**Protein abundance in parental A1847 human ovarian cancer cells (1 to 313 of 4391)**

A1847 is a human ovarian carcinoma cell line. These are the parental cells, sensitive to protein degraders, and their whole-cell lysates were profiled by label-free proteomics.

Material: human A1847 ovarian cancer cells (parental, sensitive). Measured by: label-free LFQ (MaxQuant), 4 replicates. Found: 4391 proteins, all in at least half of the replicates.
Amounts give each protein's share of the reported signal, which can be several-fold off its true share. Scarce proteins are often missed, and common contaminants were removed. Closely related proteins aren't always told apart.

gene,name,amount (%)
VIM,Vimentin,2.5
AHNAK,Neuroblast differentiation-associated protein AHNAK,2.5
ANXA2/ANXA2P2,Annexin A2,2.4
FLNC,Filamin-C,2.2
GAPDH,Glyceraldehyde-3-phosphate dehydrogenase,1.8
ENO1,Alpha-enolase,1.2
PKM,Pyruvate kinase PKM,1.1
KRT8,"Keratin, type II cytoskeletal 8",1.1
HSP90AA1,Heat shock protein HSP 90-alpha,0.91
FLNB,Filamin-B,0.84
NPM1,Nucleophosmin,0.84
EEF2,Elongation factor 2,0.8
H4C1,Histone H4,0.79
FLNA,Filamin-A,0.73
EEF1A1/EEF1A1P5,Elongation factor 1-alpha 1,0.73
KRT18,"Keratin, type I cytoskeletal 18",0.73
HSPA8,Heat shock cognate 71 kDa protein,0.71
MYH9,Myosin-9,0.68
YWHAE,14-3-3 protein epsilon,0.67
PLEC,Plectin,0.63
PFN1,Profilin-1,0.62
ANXA1,Annexin A1,0.61
PPIA,Peptidyl-prolyl cis-trans isomerase A,0.6
TPI1,Triosephosphate isomerase,0.57
HSPD1,"60 kDa heat shock protein, mitochondrial",0.57
H2AC14/H2AC12/H2AJ/…,Histone H2A type 1-J,0.54
YWHAZ,14-3-3 protein zeta/delta,0.49
HSP90AB1,Heat shock protein HSP 90-beta,0.48
LDHA,L-lactate dehydrogenase A chain,0.47
HSPA5,Endoplasmic reticulum chaperone BiP,0.46
ACTN1,Alpha-actinin-1,0.45
EEF1D,Elongation factor 1-delta,0.44
EEF1G,Elongation factor 1-gamma,0.43
LDHB,L-lactate dehydrogenase B chain,0.42
TUBB,Tubulin beta chain,0.41
VCL,Vinculin,0.4
LMNA,Prelamin-A/C,0.39
EZR,Ezrin,0.39
ALDOA,Fructose-bisphosphate aldolase A,0.38
HSP90B1,Endoplasmin,0.37
PRDX1,Peroxiredoxin-1,0.36
KRT7,"Keratin, type II cytoskeletal 7",0.36
CLTC,Clathrin heavy chain 1,0.35
HNRNPA2B1,Heterogeneous nuclear ribonucleoproteins A2/B1,0.34
HSPB1,Heat shock protein beta-1,0.33
RPLP2,Large ribosomal subunit protein P2,0.33
ACTN4,Alpha-actinin-4,0.32
LGALS1,Galectin-1,0.32
NCL,Nucleolin,0.32
PGAM1,Phosphoglycerate mutase 1,0.31
TAGLN2,Transgelin-2,0.31
HSPA9,"Stress-70 protein, mitochondrial",0.31
TXN,Thioredoxin,0.31
GSTP1,Glutathione S-transferase P,0.3
RPSA,Small ribosomal subunit protein uS2,0.3
CFL1,Cofilin-1,0.3
HNRNPU,Heterogeneous nuclear ribonucleoprotein U,0.3
PGK1,Phosphoglycerate kinase 1,0.29
HNRNPC/HNRNPCL4/HNRNPCL1/…,Heterogeneous nuclear ribonucleoproteins C1/C2,0.28
HNRNPK,Heterogeneous nuclear ribonucleoprotein K,0.28
DYNC1H1,Cytoplasmic dynein 1 heavy chain 1,0.27
EIF4A1,Eukaryotic initiation factor 4A-I,0.27
UCHL1,Ubiquitin carboxyl-terminal hydrolase isozyme L1,0.26
CCT8,T-complex protein 1 subunit theta,0.26
CALM3/CALM2/CALM1,Calmodulin-3,0.26
PRKDC,DNA-dependent protein kinase catalytic subunit,0.25
ANXA5,Annexin A5,0.24
RPL7A,Large ribosomal subunit protein eL8,0.24
SERPINH1,Serpin H1,0.24
ATP5F1B,"ATP synthase F(1) complex subunit beta, mitochondrial",0.24
CLIC1,Chloride intracellular channel protein 1,0.24
PDIA3,Protein disulfide-isomerase A3,0.23
RAN,GTP-binding nuclear protein Ran,0.23
MAP4,Microtubule-associated protein 4,0.22
H1-5,Histone H1.5,0.22
HNRNPM,Heterogeneous nuclear ribonucleoprotein M,0.22
TMSB4X,Thymosin beta-4,0.21
RPS3,Small ribosomal subunit protein uS3,0.21
VDAC2,Non-selective voltage-gated ion channel VDAC2,0.21
CCT2,T-complex protein 1 subunit beta,0.2
RACK1,Small ribosomal subunit protein RACK1,0.2
PA2G4,Proliferation-associated protein 2G4,0.2
VCP,Transitional endoplasmic reticulum ATPase,0.2
ANXA6,Annexin A6,0.2
RPLP0/RPLP0P6,Large ribosomal subunit protein uL10,0.19
RPL4,Large ribosomal subunit protein uL4,0.19
TLN1,Talin-1,0.19
FASN,Fatty acid synthase,0.19
HNRNPA1/HNRNPA1L2,Heterogeneous nuclear ribonucleoprotein A1,0.19
CANX,Calnexin,0.19
GDI2,Rab GDP dissociation inhibitor beta,0.19
SPTAN1,"Spectrin alpha chain, non-erythrocytic 1",0.18
TKT,Transketolase,0.18
RPL7,Large ribosomal subunit protein uL30,0.18
IMPDH2,Inosine-5'-monophosphate dehydrogenase 2,0.18
PFKP,"ATP-dependent 6-phosphofructokinase, platelet type",0.18
MYL6,Myosin light polypeptide 6,0.18
RPL6,Large ribosomal subunit protein eL6,0.18
AHCY,Adenosylhomocysteinase,0.17
PABPC1/PABPC3,Polyadenylate-binding protein 1,0.17
CKAP4,Cytoskeleton-associated protein 4,0.17
IPO5,Importin-5,0.17
STIP1,Stress-induced-phosphoprotein 1,0.17
RPL3,Large ribosomal subunit protein uL3,0.17
RPL23A,Large ribosomal subunit protein uL23,0.16
YWHAB,14-3-3 protein beta/alpha,0.16
IQGAP1,Ras GTPase-activating-like protein IQGAP1,0.16
HSPA1B/HSPA1A,Heat shock 70 kDa protein 1B,0.15
CALR,Calreticulin,0.15
H2BC14/H2BC15/H2BC9/…,Histone H2B type 1-M,0.15
TCP1,T-complex protein 1 subunit alpha,0.15
CCT3,T-complex protein 1 subunit gamma,0.15
P4HB,Protein disulfide-isomerase,0.15
ATP5F1A,"ATP synthase F(1) complex subunit alpha, mitochondrial",0.15
VDAC1,Non-selective voltage-gated ion channel VDAC1,0.15
UBA1,Ubiquitin-like modifier-activating enzyme 1,0.15
MATR3,Matrin-3,0.15
RPS18,Small ribosomal subunit protein uS13,0.14
YWHAQ,14-3-3 protein theta,0.14
PTBP1,Polypyrimidine tract-binding protein 1,0.14
RPS8,Small ribosomal subunit protein eS8,0.14
KHSRP,Far upstream element-binding protein 2,0.14
DDX21,Nucleolar RNA helicase 2,0.14
CAP1,Adenylyl cyclase-associated protein 1,0.14
SPTBN1,"Spectrin beta chain, non-erythrocytic 1",0.14
MTHFD1,"C-1-tetrahydrofolate synthase, cytoplasmic",0.14
TUBB6,Tubulin beta-6 chain,0.14
RPS14,Small ribosomal subunit protein uS11,0.13
CLIC4,Chloride intracellular channel protein 4,0.13
SYNCRIP,Heterogeneous nuclear ribonucleoprotein Q,0.13
SFPQ,"Splicing factor, proline- and glutamine-rich",0.13
LRPPRC,"Leucine-rich PPR motif-containing protein, mitochondrial",0.13
KPNB1,Importin subunit beta-1,0.13
PAICS,Bifunctional phosphoribosylaminoimidazole carboxylase/phosphoribosylaminoimidazole succinocarboxamide synthetase,0.13
CCT5,T-complex protein 1 subunit epsilon,0.13
RPL13,Large ribosomal subunit protein eL13,0.13
MDH2,"Malate dehydrogenase, mitochondrial",0.12
NME1,Nucleoside diphosphate kinase A,0.12
RPS3A,Small ribosomal subunit protein eS1,0.12
PRDX6,Peroxiredoxin-6,0.12
CCT4,T-complex protein 1 subunit delta,0.12
HSPE1,"10 kDa heat shock protein, mitochondrial",0.12
CSE1L,Exportin-2,0.12
HSPA4,Heat shock 70 kDa protein 4,0.12
RPS2,Small ribosomal subunit protein uS5,0.12
DHX9,ATP-dependent RNA helicase A,0.12
RPL18,Large ribosomal subunit protein eL18,0.12
SLC25A3,Solute carrier family 25 member 3,0.12
HSPH1,Heat shock protein 105 kDa,0.12
DSP,Desmoplakin,0.11
MAP1B,Microtubule-associated protein 1B,0.11
PHB2,Prohibitin-2,0.11
PPA1,Inorganic pyrophosphatase,0.11
PSMA5,Proteasome subunit alpha type-5,0.11
RPS7,Small ribosomal subunit protein eS7,0.11
PCBP1,Poly(rC)-binding protein 1,0.11
XRCC5,X-ray repair cross-complementing protein 5,0.11
DBN1,Drebrin,0.11
RPL27,Large ribosomal subunit protein eL27,0.11
GANAB,Neutral alpha-glucosidase AB,0.11
PHGDH,D-3-phosphoglycerate dehydrogenase,0.11
RPL22,Large ribosomal subunit protein eL22,0.11
DDX5,Probable ATP-dependent RNA helicase DDX5,0.11
XRCC6,X-ray repair cross-complementing protein 6,0.11
LMNB1,Lamin-B1,0.11
MDH1,"Malate dehydrogenase, cytoplasmic",0.11
NAP1L1,Nucleosome assembly protein 1-like 1,0.11
ACTG1,"Actin, cytoplasmic 2",0.11
PARP1,Poly [ADP-ribose] polymerase 1,0.11
RPS19,Small ribosomal subunit protein eS19,0.11
SUPT16H,FACT complex subunit SPT16,0.11
RPL17,Large ribosomal subunit protein uL22,0.11
ILF3,Interleukin enhancer-binding factor 3,0.11
ATP1A1,Sodium/potassium-transporting ATPase subunit alpha-1,0.1
HNRNPD,Heterogeneous nuclear ribonucleoprotein D0,0.1
PDIA6,Protein disulfide-isomerase A6,0.1
EIF3A,Eukaryotic translation initiation factor 3 subunit A,0.1
PHB1,Prohibitin 1,0.1
PSMD2,26S proteasome non-ATPase regulatory subunit 2,0.1
PDLIM1,PDZ and LIM domain protein 1,0.1
CCT7,T-complex protein 1 subunit eta,0.1
GOT2,"Aspartate aminotransferase, mitochondrial",0.1
CORO1C,Coronin-1C,0.098
SFN,14-3-3 protein sigma,0.098
RPL5,Large ribosomal subunit protein uL18,0.097
TRIM28,Transcription intermediary factor 1-beta,0.097
PDIA4,Protein disulfide-isomerase A4,0.097
PDCD5,Programmed cell death protein 5,0.096
RPS4X/RPS4Y2,"Small ribosomal subunit protein eS4, X isoform",0.096
CCT6A,T-complex protein 1 subunit zeta,0.096
PSMA7,Proteasome subunit alpha type-7,0.096
YWHAH,14-3-3 protein eta,0.095
LRRC59,Leucine-rich repeat-containing protein 59,0.094
EIF6,Eukaryotic translation initiation factor 6,0.094
ILF2,Interleukin enhancer-binding factor 2,0.094
EIF4H,Eukaryotic translation initiation factor 4H,0.093
NUDC,Nuclear migration protein nudC,0.092
RPN1,Dolichyl-diphosphooligosaccharide--protein glycosyltransferase subunit 1,0.091
AHNAK2,Protein AHNAK2,0.091
RPL11,Large ribosomal subunit protein uL5,0.09
MAPRE1,Microtubule-associated protein RP/EB family member 1,0.09
RPS25,Small ribosomal subunit protein eS25,0.09
PEBP1,Phosphatidylethanolamine-binding protein 1,0.09
SERPINB2,Plasminogen activator inhibitor 2,0.09
SARS1,"Serine--tRNA ligase, cytoplasmic",0.09
MYOF,Myoferlin,0.09
PARK7,Parkinson disease protein 7,0.089
UAP1,UDP-N-acetylhexosamine pyrophosphorylase,0.089
PPIB,Peptidyl-prolyl cis-trans isomerase B,0.088
PYGL,"Glycogen phosphorylase, liver form",0.088
EIF2S3/EIF2S3B,Eukaryotic translation initiation factor 2 subunit 3,0.088
RUVBL1,RuvB-like 1,0.088
SNRNP200,U5 small nuclear ribonucleoprotein 200 kDa helicase,0.088
HMGB1/HMGB1P1,High mobility group protein B1,0.087
ARHGDIA,Rho GDP-dissociation inhibitor 1,0.087
RPL23,Large ribosomal subunit protein uL14,0.087
RPL8,Large ribosomal subunit protein uL2,0.086
ATIC,Bifunctional purine biosynthesis protein ATIC,0.086
RPS9,Small ribosomal subunit protein uS4,0.086
NACA,Nascent polypeptide-associated complex subunit alpha,0.086
RPS12,Small ribosomal subunit protein eS12,0.086
VAT1,Synaptic vesicle membrane protein VAT-1 homolog,0.085
JPT1,Jupiter microtubule associated homolog 1,0.085
YWHAG,14-3-3 protein gamma,0.085
RPL12,Large ribosomal subunit protein uL11,0.084
AKAP12,A-kinase anchor protein 12,0.084
MIF,Macrophage migration inhibitory factor,0.083
RPS6,Small ribosomal subunit protein eS6,0.083
HNRNPL,Heterogeneous nuclear ribonucleoprotein L,0.082
PCNA,Proliferating cell nuclear antigen,0.082
GCN1,Stalled ribosome sensor GCN1,0.082
RPS15A,Small ribosomal subunit protein uS8,0.081
EIF3B,Eukaryotic translation initiation factor 3 subunit B,0.081
NONO,Non-POU domain-containing octamer-binding protein,0.081
RAB7A,Ras-related protein Rab-7a,0.081
RPS28,Small ribosomal subunit protein eS28,0.08
CNN3,Calponin-3,0.08
NME2/NME2P1,Nucleoside diphosphate kinase B,0.08
TUFM,"Elongation factor Tu, mitochondrial",0.08
CTNNA1,Catenin alpha-1,0.079
VDAC3,Non-selective voltage-gated ion channel VDAC3,0.079
RPS11,Small ribosomal subunit protein uS17,0.078
ACLY,ATP-citrate synthase,0.078
TRAP1,"Heat shock protein 75 kDa, mitochondrial",0.078
VARS1,Valine--tRNA ligase,0.077
PLIN3,Perilipin-3,0.077
DARS1,"Aspartate--tRNA ligase, cytoplasmic",0.077
RUVBL2,RuvB-like 2,0.077
HMGA1,High mobility group protein HMG-I/HMG-Y,0.077
LIMA1,LIM domain and actin-binding protein 1,0.076
RAB11B/RAB11A,Ras-related protein Rab-11B,0.076
MYH10,Myosin-10,0.076
RPL10A,Large ribosomal subunit protein uL1,0.076
KIF5B,Kinesin-1 heavy chain,0.075
TUBB4B,Tubulin beta-4B chain,0.075
RPL21,Large ribosomal subunit protein eL21,0.075
YBX1,Y-box-binding protein 1,0.075
RPL27A,Large ribosomal subunit protein uL15,0.075
PUF60,Poly(U)-binding-splicing factor PUF60,0.074
EFTUD2,116 kDa U5 small nuclear ribonucleoprotein component,0.074
APEX1,DNA repair nuclease/redox regulator APEX1,0.074
PRPF8,Pre-mRNA-processing-splicing factor 8,0.074
PSMA6,Proteasome subunit alpha type-6,0.073
RPL14,Large ribosomal subunit protein eL14,0.073
FSCN1,Fascin,0.073
FKBP4,Peptidyl-prolyl cis-trans isomerase FKBP4,0.073
RPS20,Small ribosomal subunit protein uS10,0.073
KTN1,Kinectin,0.072
PPP2R1A,Serine/threonine-protein phosphatase 2A 65 kDa regulatory subunit A alpha isoform,0.072
MYO1C,Unconventional myosin-Ic,0.072
MARS1,"Methionine--tRNA ligase, cytoplasmic",0.072
PRKCSH,Glucosidase 2 subunit beta,0.072
PDCD6IP,Programmed cell death 6-interacting protein,0.072
RPN2,Dolichyl-diphosphooligosaccharide--protein glycosyltransferase subunit 2,0.071
SET/SETSIP,Protein SET,0.071
TALDO1,Transaldolase,0.071
PSMC3,26S proteasome regulatory subunit 6A,0.071
GPI,Glucose-6-phosphate isomerase,0.071
CAVIN1,Caveolae-associated protein 1,0.07
SOD1,Superoxide dismutase [Cu-Zn],0.07
NUMA1,Nuclear mitotic apparatus protein 1,0.069
NES,Nestin,0.069
CDC37,Hsp90 co-chaperone Cdc37,0.069
TPM4,Tropomyosin alpha-4 chain,0.068
RANBP1,Ran-specific GTPase-activating protein,0.068
MCM4,DNA replication licensing factor MCM4,0.068
TPT1,Translationally-controlled tumor protein,0.068
RARS1,"Arginine--tRNA ligase, cytoplasmic",0.068
HDLBP,Vigilin,0.068
SF3B3,Splicing factor 3B subunit 3,0.067
G3BP1,Ras GTPase-activating protein-binding protein 1,0.067
CAPG,Macrophage-capping protein,0.067
COPA,Coatomer subunit alpha,0.066
RPS13,Small ribosomal subunit protein uS15,0.066
IPO7,Importin-7,0.066
VPS35,Vacuolar protein sorting-associated protein 35,0.066
EPRS1,Bifunctional glutamate/proline--tRNA ligase,0.066
SF3B2,Splicing factor 3B subunit 2,0.065
PSMB1,Proteasome subunit beta type-1,0.064
FABP5,Fatty acid-binding protein 5,0.064
SF3B1,Splicing factor 3B subunit 1,0.064
RPL35,Large ribosomal subunit protein uL29,0.063
ANXA3,Annexin A3,0.063
CKB,Creatine kinase B-type,0.063
KPNA2,Importin subunit alpha-1,0.063
PCBP2,Poly(rC)-binding protein 2,0.063
NUP93,Nuclear pore complex protein Nup93,0.063
HADHA,"Trifunctional enzyme subunit alpha, mitochondrial",0.063
MCM7,DNA replication licensing factor MCM7,0.062
EEF1B2,Elongation factor 1-beta,0.062
RPS21,Small ribosomal subunit protein eS21,0.062
SUB1,Activated RNA polymerase II transcriptional coactivator p15,0.062
ST13/ST13P5/ST13P4,Hsc70-interacting protein,0.062

Simple-epithelium keratins 7, 8 and 18 rank high alongside vimentin, which is common in carcinoma lines. Annexin A2, AHNAK, filamins and glycolytic enzymes are among the most abundant proteins.